# Homo sapiens Phosphatidylinositol polyphosphate 5-phosphatase type IV (INPP5E)

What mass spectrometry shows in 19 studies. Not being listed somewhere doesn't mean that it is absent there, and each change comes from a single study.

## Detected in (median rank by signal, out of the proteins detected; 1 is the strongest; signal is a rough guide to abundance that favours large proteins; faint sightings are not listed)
AGS cells: no. 1900 of 5200 (2 studies, 1900 to 2000)
choroid plexus organoids: no. 2900 of 6300 (1 study)
iPSC-derived retinal pigment epithelium: no. 4900 of 7600 (1 study)
prefrontal cortex: no. 5700 of 8500 (1 study)
PSN1 cells: no. 6000 of 8900 (1 study)
T-REx-293 cells: no. 6000 of 8900 (1 study)

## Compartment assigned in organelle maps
cytosol: NCI-H2009 cells

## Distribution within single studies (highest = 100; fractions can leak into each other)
HCC1187 cells 100, MCF7 cells 63, HCC1569 cells 58, HCC1937 cells 57, down to HCC70 cells 46
BT-20 cells 100, HCC1419 cells 94, SUM149PT cells 81, MDA-MB-157 cells 77, down to HCC38 cells 53

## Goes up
Ngn2-induced neurons (18 days) vs hiPSCs — human hiPSC-derived Ngn2-induced neurons vs human hiPSCs — 15x (n=2)
day 7 of neuronal induction vs undifferentiated iPSCs — human iPSC-derived cells carrying doxycycline-inducible NGN2, cultured feeder-free — quantified only in Day 7 neurons (n=3)
day 3 of neuronal differentiation vs undifferentiated iPSCs — human KOLF2.1J iPSCs differentiated into neurons in culture — 2.5x (n=5)
day 7 of neuronal differentiation vs undifferentiated iPSCs — human KOLF2.1J iPSCs differentiated into neurons in culture — 2.4x (n=5)
day 10 of neuronal differentiation vs undifferentiated iPSCs — human KOLF2.1J iPSCs differentiated into neurons in culture — 3.1x (n=5)
day 14 of neuronal differentiation vs undifferentiated iPSCs — human KOLF2.1J iPSCs differentiated into neurons in culture — 4.9x (n=5); this study has 2 more such comparisons
IFN-γ (48 h) vs no IFN-γ, both with negative control siRNA — human NCI-H1944 lung adenocarcinoma cells — 1.3x (n=3)

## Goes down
covalent PIN1 inhibitor CL71 vs DMSO — cultured human cells — 1.4x (n=2)
CB039 (24 h) vs DMSO — human HCT-116 colon cancer cells — 2.5x (n=4)
WEHI-092 (10 µM, 24 h) vs DMSO — human MDA-MB-231 breast cancer cells — 1.8x (n=5)
WEHI-092 (24 h) vs DMSO — human MDA-MB-231 breast cancer cells — 1.8x (n=5)
compound T (48 h) vs DMSO — human NCI-H660 cells — 2.3x (n=3)

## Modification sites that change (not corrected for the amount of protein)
S168 phosphorylation (Q9NRR6): 10% serum (10 min) vs untreated — human BT-474 cells — 3x lower (n=4)
S168 phosphorylation (Q9NRR6): 10% serum (10 min) vs untreated — human cardiac myocytes (HCM) in culture — 2.1x lower (n=4)
S168 phosphorylation (Q9NRR6): 10% serum (10 min) vs untreated — human ML-1 cells — 15x lower (n=4)
S232 phosphorylation (Q9NRR6): Salmonella infection (30 min) vs uninfected — human HCT116 cells — 1.6x higher (n=3)
S99 phosphorylation (Q9NRR6): 4 days vs 0 min of differentiation — human pluripotent stem cells differentiating into cerebral organoids — 1.4x higher (n=4)
S99 phosphorylation (Q9NRR6): 8 days vs 0 min of differentiation — human pluripotent stem cells differentiating into cerebral organoids — 1.6x higher (n=4)